**LIM and senescent cell antigen-like-containing domain protein 2 (LIMS2) in Homo sapiens [Q7Z4I7]**

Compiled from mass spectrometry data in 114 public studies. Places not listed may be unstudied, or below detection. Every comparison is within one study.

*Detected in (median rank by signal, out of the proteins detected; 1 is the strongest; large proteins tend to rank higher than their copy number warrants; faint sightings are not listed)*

  femoral artery; rank 250 of 3600 (1 study)
  colon submucosa/wall; rank 300 of 3000 (1 study)
  urinary bladder; rank 400 of 4600 (1 study)
  thoracic aorta; rank 690 of 6800 (1 study)
  uterosacral ligament; rank 310 of 870 (1 study)
  lung; rank 810 of 5600 (4 studies, 310 to 5900)
  glomerulus; rank 520 of 1800 (2 studies, 390 to 660)
  appendix; rank 700 of 2000 (1 study)
  seminal vesicle; rank 660 of 1800 (1 study)
  colorectal tumor; rank 1400 of 6600 (2 studies, 1200 to 1600)
  IMR-90 cells; rank 1600 of 7500 (1 study)
  infrarenal aorta; rank 930 of 2300 (1 study)
  coronary artery; rank 610 of 880 (1 study)
  prostate; rank 1000 of 2500 (2 studies, 640 to 1400)
  interventricular septum; rank 1600 of 5400 (1 study)
  left atrium; rank 1600 of 5300 (1 study)
  colon mucosa; rank 1300 of 3300 (3 studies, 700 to 2900)
  head and neck squamous cell carcinoma tumor; rank 2300 of 9200 (1 study)
  fibroblasts (Homo sapiens with Murine respirovirus); rank 2000 of 7300 (1 study)
  ovary; rank 1500 of 3600 (2 studies)
  tumor; rank 1900 of 6200 (1 study)
  HFFF2 cells; rank 2000 of 6700 (1 study)
  adrenal gland; rank 1500 of 3600 (1 study)
  WI-38 cells; rank 1300 of 2500 (1 study)
  glomeruli; rank 1100 of 1600 (3 studies, 270 to 1200)
  left ventricle; rank 2100 of 6200 (3 studies, 950 to 4300)
  dermal fibroblasts; rank 2200 of 6200 (4 studies, 1000 to 4900)
  anus; rank 1400 of 2600 (1 study)
  bone marrow mesenchymal stromal cells; rank 2200 of 5800 (1 study)
  mural thrombus; rank 1200 of 1700 (1 study)
  carotid atherosclerotic plaque; rank 1600 of 3000 (2 studies, 1100 to 2100)
  iPSC-derived cardiomyocytes; rank 2100 of 4900 (2 studies, 1300 to 3000)
  fibroblasts; rank 2600 of 7000 (2 studies, 2000 to 3200)
  right atrium; rank 2300 of 5200 (2 studies)
  iPSC-derived cardioids; rank 2200 of 4600 (1 study)
  HFFF-TERT fibroblasts (Homo sapiens with human cytomegalovirus); rank 2700 of 7300 (1 study)
  endometrium; rank 2100 of 4000 (1 study)
  placenta; rank 1600 of 2500 (1 study)
  liver; rank 2400 of 4900 (12 studies, middle half 2200 to 2900)
  cardiac organoids; rank 2700 of 6600 (1 study)
  iris; rank 1800 of 2800 (1 study)
  mesenchymal stem cells; rank 3100 of 7500 (1 study)
  heart; rank 2400 of 4300 (2 studies, 2000 to 2700)
  skin fibroblasts; rank 2300 of 4100 (5 studies, 1600 to 2700)
  hepatocytes; rank 2300 of 4000 (2 studies, 2200 to 2400)
  HFFF-TERT fibroblasts; rank 3000 of 6900 (2 studies, 2200 to 3800)
  coronary artery endothelial cells; rank 2500 of 4800 (2 studies, 2300 to 2800)
  HFFF-TERT fibroblasts (Homo sapiens with Vaccinia virus); rank 3100 of 6900 (2 studies, 2100 to 4000)
  myocardium; rank 2900 of 6000 (1 study)
  mesangial cells; rank 3200 of 6800 (1 study)
  right atrial appendage; rank 2400 of 3900 (1 study)
  cardiac fibroblasts; rank 2500 of 3900 (1 study)
  metastatic pancreatic ductal adenocarcinoma tumor; rank 3300 of 7000 (1 study)
  HFFF-TERT fibroblasts (Homo sapiens with Human betaherpesvirus 5); rank 3300 of 7000 (2 studies, 2200 to 4400)
  medulloblastoma; rank 3400 of 7200 (1 study)
  fibroblasts (Homo sapiens with human cytomegalovirus); rank 3400 of 6600 (1 study)
  MRC-5 cells; rank 3400 of 5900 (1 study)
  MRC-5 cells (Homo sapiens with Simian adenovirus Y25 with Severe acute respiratory syndrome coronavirus 2); rank 3500 of 5900 (1 study)
  midbrain organoids; rank 3600 of 6300 (1 study)
  synovial membrane; rank 3900 of 7000 (1 study)
  synovial fibroblasts; rank 3600 of 6000 (1 study)
  foreskin fibroblasts; rank 4100 of 7200 (1 study)
  BJ-5ta cells; rank 4000 of 6400 (1 study)
  cerebral cortex; rank 3900 of 5600 (1 study)
  SEM cells; rank 4700 of 8100 (1 study)
  HFFF2 cells (Homo sapiens with Human betaherpesvirus 5); rank 4400 of 6800 (1 study)
  valve interstitial cells; rank 4700 of 7600 (1 study)
  hTERT RPE-1 cells; rank 4700 of 7100 (1 study)
  HEK293 cells; rank 6800 of 11000 (1 study)

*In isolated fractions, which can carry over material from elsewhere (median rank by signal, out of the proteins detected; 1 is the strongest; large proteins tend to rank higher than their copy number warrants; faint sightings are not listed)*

  IMR-90 cells, insoluble fraction; rank 440 of 7300 (1 study)
  aorta, heparin cation exchange peak; rank 260 of 1900 (1 study)
  aorta, anion exchange late peak; rank 270 of 1200 (1 study)
  aorta, whole extract; rank 280 of 1200 (1 study)
  aorta, anion exchange early peak; rank 350 of 1200 (1 study)
  cerebral cortex, microvessels; rank 1100 of 6100 (1 study)

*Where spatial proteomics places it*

  plasma membrane; fibroblasts
  cytosol (UniProt gives nucleus and cell junction); SGBS preadipocytes

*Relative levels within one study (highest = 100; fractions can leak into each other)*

  HCC1143 cells 100, CAL-51 cells 86, HCC38 cells 46, BT-20 cells 42, down to MCF7 cells 26
  MHH-CALL-4 cells 100, COG-LL-355h cells 88, COG-LL-394h cells 64, COG-LL-319h cells 53, down to MOLT-17 cells 17
  stromal vascular fraction 100
  fractions of aorta: heparin cation exchange peak 100, whole extract 46, anion exchange late peak 28

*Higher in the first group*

  differentiated polarized monolayers of human ARPE-19 cells | LPS (24 h) vs untreated | 1.5-fold (n=3)
  embryoid bodies differentiated from human H9 embryonic stem cells vs human H9 embryonic stem cells | embryoid body differentiation vs undifferentiated stem cells | 1.3-fold (n=3)
  human Hs578T breast cancer cells | CD44 siRNA knockdown vs control | 1.6-fold (n=3)
  NP-40-insoluble fraction of human IMR90 lung fibroblasts | replicative senescent vs proliferative, both ATP-supplemented | 1.6-fold (n=4)
  NP-40-soluble fraction of human IMR90 lung fibroblasts | replicative senescent vs proliferative, both ATP-supplemented | 2.2-fold (n=4)
  decellularized extracellular matrix deposited by iPSC-derived cardiac fibroblasts | pro-fibrotic conditions (no bFGF, higher seeding density) vs control (bFGF) | 7.8-fold (n=3)
  human induced pluripotent stem cells differentiated into keratinocytes in culture | passage 0 vs day 17 of differentiation | 2.9-fold (n=5)
  RIPA-soluble protein fraction of human liver tissue | alcohol-related cirrhosis vs healthy liver | 1.5-fold (n=11)
  human MDA-MB-231 breast cancer cells | palbociclib (7 days) vs DMSO, in serum-containing medium | 1.7-fold (n=2)
  human MDA-MB-231 breast cancer cells | palbociclib (7 days) vs DMSO, serum-free medium for the last 24 h | 1.6-fold (n=3)
  human PANC-1 pancreatic cancer cells | RMC-7977 (168 h) vs DMSO | 3.4-fold (n=3)
  human RPE1 cells arrested in G1 with palbociclib | palbociclib 6 days vs 2 days | 1.6-fold (n=3)

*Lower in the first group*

  brain microvessels isolated from post-mortem human cortex | development group (neonates and infants) vs children and adults | 3.3-fold (n=10)
  extracellular vesicles isolated from the interstitium of human colon tissue | colon tumour vs non-tumour mucosa | 6.3-fold (n=10)
  human HMC3 microglial cells | narciclasine (24 h) vs DMSO | 2.1-fold (n=3)
  human HMC3 microglial cells | Torin2 (24 h) vs DMSO | 1.6-fold (n=3)
  human Huh7 hepatoma cells | 10 mM FAC with copper vs untreated | 1.8-fold (n=4)
  proliferative early-passage human IMR90 lung fibroblasts | Inflachromene (5 days) vs untreated | 1.8-fold (n=3)
  proliferative early-passage human IMR90 lung fibroblasts | DMAG-17 (3 days) vs untreated | 1.6-fold (n=3)
  proliferative early-passage human IMR90 lung fibroblasts | hydrogen peroxide (2 h, lysed 24 h later) vs untreated | 1.8-fold (n=3)
  human induced pluripotent stem cells 201B7 vs human dermal fibroblasts HDF1388 in culture | iPSC 201B7 vs parental dermal fibroblasts | quantified only in Fibroblasts (n=3)
  infrarenal abdominal aorta tissue from human adults | aneurysm tissue without thrombus vs control aorta | 7-fold (n=5)
  liver tissue from patients with hepatocellular carcinoma | hepatocellular carcinoma tumor vs adjacent non-tumor tissue | 2.5-fold (n=124)
  liver tissue of hepatocellular carcinoma patients | hepatocellular carcinoma tumor vs matched adjacent non-tumor tissue | 3.6-fold (n=8)
  immune cell-depleted cell pellets (tumor, hepatocyte and stromal cells) from liver tissue of patients with hepatocellular carcinoma | hepatocellular carcinoma tumor vs adjacent non-tumorous liver | 1.7-fold (n=29)
  surgically resected lung tissue from lung adenocarcinoma patients | lung adenocarcinoma vs matched adjacent normal lung | quantified only in normal adjacent lung (n=22)
  lung tissue of non-small cell lung cancer patients | lung tumor vs normal tumor-adjacent tissue | 1.9-fold (n=25)
  early-stage non-small cell lung cancer tumours | large cell carcinoma vs adenocarcinoma | 1.3-fold (n=22)
  human pancreatic ductal adenocarcinoma cells | JWJ-01-306 (5 days) vs DMSO | 1.5-fold (n=3)
  human RPE1 cells arrested in G1 with palbociclib | enlarged cells vs contact-inhibited cells, both in palbociclib for 6 days | 1.6-fold (n=3)
  in vitro differentiated human SGBS adipocytes | 10 µM TBBPS vs DMSO (8 days) | 1.6-fold (n=4)
  in vitro differentiated human SGBS adipocytes | 10 µM TCBPS vs DMSO (8 days) | 1.6-fold (n=4)
  full-thickness skin biopsies from leg wounds of healthy older adults | 7 days after wounding vs 1 day after wounding | 1.7-fold (n=14)
  human UM-Chor1 chordoma cells expressing Cas9 | TBXT-inhibiting DARPin D4 vs control DARPin E3_5, both with non-targeting sgRNA | quantified only in control (n=3)

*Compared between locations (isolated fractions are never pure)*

  Homo sapiens | fibroblast-like synoviocytes vs mesenchymal stromal cells | 3.2-fold lower (n=5)

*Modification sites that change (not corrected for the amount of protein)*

  K317 acetylation (Q7Z4I7): human HAP1 cells | HDAC3 knockout with catalytically inactive HDAC3 vs wild type | 1.3-fold lower (n=3)